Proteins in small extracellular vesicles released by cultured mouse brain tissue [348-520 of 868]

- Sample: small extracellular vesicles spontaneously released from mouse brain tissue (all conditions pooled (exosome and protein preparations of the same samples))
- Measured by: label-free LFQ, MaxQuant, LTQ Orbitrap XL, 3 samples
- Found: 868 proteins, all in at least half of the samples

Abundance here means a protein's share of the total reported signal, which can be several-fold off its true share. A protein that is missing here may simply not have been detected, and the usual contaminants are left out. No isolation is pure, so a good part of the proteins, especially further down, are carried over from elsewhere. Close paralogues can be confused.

- Hnrnph2, Heterogeneous nuclear ribonucleoprotein H2 — 0.04%, known location: nucleus and nucleoplasm
- Crym, Ketimine reductase mu-crystallin — 0.04%, known location: cytoplasm
- Hspa4, Heat shock 70 kDa protein 4 — 0.04%, known location: cytoplasm
- Psma4, Proteasome subunit alpha type-4 — 0.04%, known location: cytoplasm and nucleus
- Ddx3x/D1Pas1/Ddx3y, ATP-dependent RNA helicase DDX3X — 0.039%, known location: cell membrane and nucleus
- Celf2, CUGBP Elav-like family member 2 — 0.039%, known location: nucleus and cytoplasm
- Srpk2, SRSF protein kinase 2 — 0.039%, known location: cytoplasm and nucleus
- Cap2, Adenylyl cyclase-associated protein 2 — 0.038%, known location: cell membrane
- Impact, Protein IMPACT — 0.038%, known location: cytoplasm
- Map1b, Microtubule-associated protein 1B — 0.038%, known location: cytoplasm and cytoskeleton
- Farsa, Phenylalanine--tRNA ligase alpha subunit — 0.038%, known location: cytoplasm
- Cntn1, Contactin-1 — 0.038%, known location: cell membrane
- Ncam1, Neural cell adhesion molecule 1 — 0.038%, known location: cell membrane
- Arpc1a, Actin-related protein 2/3 complex subunit 1A — 0.038%, known location: cytoplasm and cytoskeleton
- Sult4a1, Sulfotransferase 4A1 — 0.038%, known location: cytoplasm
- Gpd1l, Glycerol-3-phosphate dehydrogenase 1-like protein — 0.038%, known location: cytoplasm
- Cbr3, Carbonyl reductase [NADPH] 3 — 0.037%, known location: cytoplasm
- Dpysl3, Dihydropyrimidinase-related protein 3 — 0.037%, known location: cytoplasm and cell projection
- Ctsb, Cathepsin B — 0.037%, known location: lysosome and melanosome
- Gna11, Guanine nucleotide-binding protein subunit alpha-11 — 0.037%, known location: cell membrane and cytoplasm
- Cul2, Cullin-2 — 0.036%, known location: nucleus
- Nt5c, 5'(3')-deoxyribonucleotidase, cytosolic type — 0.036%, known location: cytoplasm
- Snrnp70, U1 small nuclear ribonucleoprotein 70 kDa — 0.036%, known location: nucleus and nucleoplasm
- Aldoa, Fructose-bisphosphate aldolase A — 0.036%, known location: cytoplasm and myofibril
- Rpl35, Large ribosomal subunit protein uL29 — 0.036%, known location: cytoplasm
- Akap9, A-kinase anchor protein 9 — 0.036%, known location: Golgi and cytoplasm
- Dnpep, Aspartyl aminopeptidase — 0.036%, known location: cytoplasm
- Ptk2b, Protein-tyrosine kinase 2-beta — 0.036%, known location: cytoplasm and perinuclear region
- Prpf19, Pre-mRNA-processing factor 19 — 0.035%, known location: nucleus and nucleoplasm
- Elavl4, ELAV-like protein 4 — 0.035%, known location: cytoplasm and perikaryon
- Farsb, Phenylalanine--tRNA ligase beta subunit — 0.035%, known location: cytoplasm
- Syngr1, Synaptogyrin-1 — 0.035%, known location: cytoplasmic vesicle and secretory vesicle
- Eef1b, Elongation factor 1-beta — 0.035%
- Mapre2, Microtubule-associated protein RP/EB family member 2 — 0.035%, known location: cytoplasm and cytoskeleton
- Rpsa, Small ribosomal subunit protein uS2 — 0.035%, known location: cell membrane and cytoplasm
- Pzp, Pregnancy zone protein — 0.035%, known location: secreted
- Asns, Asparagine synthetase [glutamine-hydrolyzing] — 0.034%
- Hdac2, Histone deacetylase 2 — 0.034%, known location: nucleus and cytoplasm
- Ddx39b/Ddx39a, Spliceosome RNA helicase Ddx39b — 0.034%, known location: nucleus and cytoplasm
- Ap2s1, AP-2 complex subunit sigma — 0.034%, known location: cell membrane and membrane
- Ctbp1, C-terminal-binding protein 1 — 0.034%, known location: cytoplasm and nucleus
- Rhoa/Rhoc, Transforming protein RhoA — 0.034%, known location: cell membrane and cytoplasm
- Rplp2, Large ribosomal subunit protein P2 — 0.033%
- Btbd17, BTB/POZ domain-containing protein 17 — 0.033%, known location: secreted
- Ddx17, Probable ATP-dependent RNA helicase DDX17 — 0.033%, known location: nucleus and nucleolus
- Agl, Glycogen debranching enzyme — 0.033%
- Hpca, Neuron-specific calcium-binding protein hippocalcin — 0.033%, known location: cytoplasm and cytosol
- Eif3d, Eukaryotic translation initiation factor 3 subunit D — 0.033%, known location: cytoplasm
- Copb1, Coatomer subunit beta — 0.032%, known location: cytoplasm and Golgi
- G6pdx, Glucose-6-phosphate 1-dehydrogenase X — 0.032%, known location: cytoplasm and cytosol
- Copb2, Coatomer subunit beta' — 0.032%, known location: cytoplasm and cytosol
- Hspa1a/Hspa1b, Heat shock 70 kDa protein 1A — 0.032%, known location: cytoplasm and nucleus
- Rpl29, Large ribosomal subunit protein eL29 — 0.032%, known location: cytoplasm
- Arpc2, Actin-related protein 2/3 complex subunit 2 — 0.031%, known location: cytoplasm and cytoskeleton
- Ptges3, Prostaglandin E synthase 3 — 0.031%, known location: cytoplasm
- Nckipsd, NCK-interacting protein with SH3 domain — 0.031%, known location: nucleus
- FAM120A, Constitutive coactivator of PPAR-gamma-like protein 1 — 0.031%, known location: cytoplasm and cell membrane
- Rpl38, Large ribosomal subunit protein eL38 — 0.03%, known location: cytoplasm
- Gpx4, Phospholipid hydroperoxide glutathione peroxidase GPX4 — 0.03%, known location: mitochondrion and cytoplasm
- Sptbn1, Spectrin beta chain, non-erythrocytic 1 — 0.03%, known location: cytoplasm and cytoskeleton
- Sec13, Protein SEC13 homolog — 0.03%, known location: cytoplasmic vesicle and copii-coated vesicle membrane
- Gstm1, Glutathione S-transferase Mu 1 — 0.03%, known location: cytoplasm
- Gnl1, Guanine nucleotide-binding protein-like 1 — 0.029%
- Aldh9a1, 4-trimethylaminobutyraldehyde dehydrogenase — 0.029%, known location: cytoplasm and cytosol
- Fn3krp, Ketosamine-3-kinase — 0.029%
- Inpp4a, Inositol polyphosphate-4-phosphatase type I A — 0.029%, known location: early endosome membrane and recycling endosome membrane
- Eif4e, Eukaryotic translation initiation factor 4E — 0.029%, known location: cytoplasm and p-body
- Psmd11, 26S proteasome non-ATPase regulatory subunit 11 — 0.029%
- Tst, Thiosulfate sulfurtransferase — 0.029%, known location: mitochondrion
- Psma2, Proteasome subunit alpha type-2 — 0.029%, known location: cytoplasm and nucleus
- Hnrnpll, Heterogeneous nuclear ribonucleoprotein L-like — 0.029%
- Ppp1r7, Protein phosphatase 1 regulatory subunit 7 — 0.029%, known location: nucleus
- Hmgcs1, Hydroxymethylglutaryl-CoA synthase, cytoplasmic — 0.028%, known location: cytoplasm
- Psmb3, Proteasome subunit beta type-3 — 0.028%, known location: cytoplasm and nucleus
- Gnb2, Guanine nucleotide-binding protein G(I)/G(S)/G(T) subunit beta-2 — 0.028%, known location: cytoplasm and perinuclear region
- Ube2m, NEDD8-conjugating enzyme Ubc12 — 0.028%
- Gsk3a, Glycogen synthase kinase-3 alpha — 0.028%
- Kpnb1, Importin subunit beta-1 — 0.028%, known location: cytoplasm and nucleus
- Gstm5, Glutathione S-transferase Mu 5 — 0.028%, known location: cytoplasm
- Ddx6, Probable ATP-dependent RNA helicase DDX6 — 0.028%, known location: cytoplasm and p-body
- Camk2a, Calcium/calmodulin-dependent protein kinase type II subunit alpha — 0.028%, known location: cytoplasm and synapse
- Arl3, ADP-ribosylation factor-like protein 3 — 0.028%, known location: Golgi and cytoplasm
- Eef1d, Elongation factor 1-delta — 0.027%, known location: nucleus
- Idh3a, Isocitrate dehydrogenase [NAD] subunit alpha, mitochondrial — 0.027%, known location: mitochondrion
- Eloc, Elongin-C — 0.027%, known location: nucleus
- Ttyh1, Protein tweety homolog 1 — 0.027%, known location: cell membrane
- Vps29, Vacuolar protein sorting-associated protein 29 — 0.027%, known location: cytoplasm and membrane
- Pcbp1, Poly(rC)-binding protein 1 — 0.027%, known location: nucleus and cytoplasm
- Lcmt1, Leucine carboxyl methyltransferase 1 — 0.027%
- Map2k4, Dual specificity mitogen-activated protein kinase kinase 4 — 0.026%, known location: cytoplasm and nucleus
- Psmc6, 26S proteasome regulatory subunit 10B — 0.026%, known location: cytoplasm and nucleus
- Prkcb, Protein kinase C beta type — 0.026%, known location: cytoplasm and nucleus
- Fam98b, Protein FAM98B — 0.026%, known location: nucleus and cytoplasm
- Hnrnpa1, Heterogeneous nuclear ribonucleoprotein A1 — 0.026%, known location: nucleus and cytoplasm
- Ndrg2, Protein NDRG2 — 0.026%, known location: cytoplasm and perinuclear region
- Khdrbs1, KH domain-containing, RNA-binding, signal transduction-associated protein 1 — 0.026%, known location: nucleus and cytoplasm
- Gpx1, Glutathione peroxidase 1 — 0.026%, known location: cytoplasm and mitochondrion
- Pfn2, Profilin-2 — 0.026%, known location: cytoplasm and cytoskeleton
- Hnrnpa2b1, Heterogeneous nuclear ribonucleoproteins A2/B1 — 0.025%, known location: nucleus and nucleoplasm
- Pabpc1, Polyadenylate-binding protein 1 — 0.025%, known location: cytoplasm and stress granule
- Septin5, Septin-5 — 0.025%, known location: cytoplasm and cytoskeleton
- Ehd3, EH domain-containing protein 3 — 0.025%, known location: recycling endosome membrane and cell membrane
- Copg2, Coatomer subunit gamma-2 — 0.025%, known location: cytoplasm and cytosol
- Rnmt, mRNA cap guanine-N(7) methyltransferase — 0.025%, known location: nucleus
- Xpo7, Exportin-7 — 0.025%, known location: cytoplasm and nucleus
- Elavl1, ELAV-like protein 1 — 0.025%, known location: cytoplasm and nucleus
- Syngap1, Ras/Rap GTPase-activating protein SynGAP — 0.025%, known location: membrane and synapse
- Fbxo22, F-box only protein 22 — 0.025%, known location: cytoplasm and myofibril
- Psmd13, 26S proteasome non-ATPase regulatory subunit 13 — 0.025%
- Coro1b, Coronin-1B — 0.025%, known location: cytoplasm and cytoskeleton
- Apoe, Apolipoprotein E — 0.025%, known location: secreted and extracellular space
- Nmt1, Glycylpeptide N-tetradecanoyltransferase 1 — 0.025%, known location: cytoplasm and cytosol
- Ccar2, Cell cycle and apoptosis regulator protein 2 — 0.024%, known location: nucleus and cytoplasm
- Psmd6, 26S proteasome non-ATPase regulatory subunit 6 — 0.024%
- Rtn3, Reticulon-3 — 0.024%, known location: endoplasmic reticulum and Golgi
- Rpl22, Large ribosomal subunit protein eL22 — 0.024%, known location: cytoplasm
- Mif, Macrophage migration inhibitory factor — 0.024%, known location: secreted and cytoplasm
- Capn2, Calpain-2 catalytic subunit — 0.024%, known location: cytoplasm and cell membrane
- Mbp, Myelin basic protein — 0.024%, known location: myelin membrane and cytoplasm
- Prdx6, Peroxiredoxin-6 — 0.023%, known location: cytoplasm and lysosome
- Snrpn/Snrpb, Small nuclear ribonucleoprotein-associated protein N — 0.023%, known location: nucleus
- Aldh1a1/Aldh1a7, Aldehyde dehydrogenase 1A1 — 0.023%, known location: cytoplasm and cytosol
- Atp6v0d1, V-type proton ATPase subunit d 1 — 0.023%, known location: membrane and lysosome
- Ywhaz, 14-3-3 protein zeta/delta — 0.023%, known location: cytoplasm and melanosome
- Eif2s2, Eukaryotic translation initiation factor 2 subunit 2 — 0.023%, known location: cytoplasm and cytosol
- Basp1, Brain acid soluble protein 1 — 0.023%, known location: cell membrane and cell projection
- Upf1, Regulator of nonsense transcripts 1 — 0.023%, known location: cytoplasm and p-body
- Psmb7, Proteasome subunit beta type-7 — 0.023%, known location: cytoplasm and nucleus
- Stx1a, Syntaxin-1A — 0.022%, known location: cytoplasmic vesicle and secretory vesicle
- Pdxk, Pyridoxal kinase — 0.022%, known location: cytoplasm and cytosol
- Grhpr, Glyoxylate reductase/hydroxypyruvate reductase — 0.022%
- Acp1, Low molecular weight phosphotyrosine protein phosphatase — 0.022%, known location: cytoplasm
- Rgs6, Regulator of G-protein signaling 6 — 0.022%, known location: cytoplasm and cytosol
- Cnrip1, CB1 cannabinoid receptor-interacting protein 1 — 0.022%
- Zfr, Zinc finger RNA-binding protein — 0.022%, known location: nucleus and cytoplasm
- Psmc1, 26S proteasome regulatory subunit 4 — 0.022%, known location: cytoplasm and nucleus
- Capzb, F-actin-capping protein subunit beta — 0.022%, known location: cytoplasm and cytoskeleton
- Psmd12, 26S proteasome non-ATPase regulatory subunit 12 — 0.022%
- Uba5, Ubiquitin-like modifier-activating enzyme 5 — 0.021%, known location: cytoplasm and nucleus
- Ap3d1, AP-3 complex subunit delta-1 — 0.021%, known location: cytoplasm and Golgi
- Pnpo, Pyridoxine-5'-phosphate oxidase — 0.021%
- Slc3a2, Amino acid transporter heavy chain SLC3A2 — 0.021%, known location: apical cell membrane and cell membrane
- Ranbp1, Ran-specific GTPase-activating protein — 0.021%
- Luc7l2, Putative RNA-binding protein Luc7-like 2 — 0.021%, known location: nucleus and nucleoplasm
- Dnm2, Dynamin-2 — 0.021%, known location: cytoplasm and cytoskeleton
- Rps7, Small ribosomal subunit protein eS7 — 0.021%, known location: cytoplasm and cytoskeleton
- Pcyt2, Ethanolamine-phosphate cytidylyltransferase — 0.021%
- Prdx1, Peroxiredoxin-1 — 0.021%, known location: cytoplasm
- Sae1, SUMO-activating enzyme subunit 1 — 0.021%, known location: nucleus
- Anks1b, Ankyrin repeat and sterile alpha motif domain-containing protein 1B — 0.021%, known location: cytoplasm and nucleus
- Acsbg1, Long-chain-fatty-acid--CoA ligase ACSBG1 — 0.021%, known location: cytoplasm and cytoplasmic vesicle
- Gnaq, Guanine nucleotide-binding protein G(q) subunit alpha — 0.021%, known location: cell membrane and Golgi
- Sf3b1, Splicing factor 3B subunit 1 — 0.02%, known location: nucleus
- Ass1, Argininosuccinate synthase — 0.02%, known location: cytoplasm and cytosol
- Ppp2r5e, Serine/threonine-protein phosphatase 2A 56 kDa regulatory subunit epsilon isoform — 0.02%, known location: cytoplasm
- Hnrnpdl, Heterogeneous nuclear ribonucleoprotein D-like — 0.02%, known location: nucleus and cytoplasm
- Ipo7, Importin-7 — 0.02%, known location: cytoplasm and nucleus
- Dpysl5, Dihydropyrimidinase-related protein 5 — 0.02%, known location: cytoplasm
- Rbbp7, Histone-binding protein RBBP7 — 0.02%, known location: nucleus
- Crip2, Cysteine-rich protein 2 — 0.02%
- Slc4a4, Electrogenic sodium bicarbonate cotransporter 1 — 0.02%, known location: basolateral cell membrane and cell membrane
- Psmd7, 26S proteasome non-ATPase regulatory subunit 7 — 0.019%
- Dlat, Dihydrolipoyllysine-residue acetyltransferase component of pyruvate dehydrogenase complex, mitochondrial — 0.019%, known location: mitochondrion
- Dync1li1, Cytoplasmic dynein 1 light intermediate chain 1 — 0.019%, known location: cytoplasm and chromosome
- G3bp2, Ras GTPase-activating protein-binding protein 2 — 0.019%, known location: cytoplasm and stress granule
- Srrt, Serrate RNA effector molecule homolog — 0.019%, known location: nucleus and nucleoplasm
- Lars1, Leucine--tRNA ligase, cytoplasmic — 0.019%, known location: cytoplasm
- Atp6v1d, V-type proton ATPase subunit D — 0.018%, known location: membrane and cytoplasmic vesicle
- Anxa5, Annexin A5 — 0.018%
- Xpo1, Exportin-1 — 0.018%, known location: cytoplasm and nucleus
- Naa15, N-alpha-acetyltransferase 15, NatA auxiliary subunit — 0.018%, known location: cytoplasm and nucleus
- Lin7a, Protein lin-7 homolog A — 0.018%, known location: cell membrane and basolateral cell membrane
- Myef2, Myelin expression factor 2 — 0.018%, known location: nucleus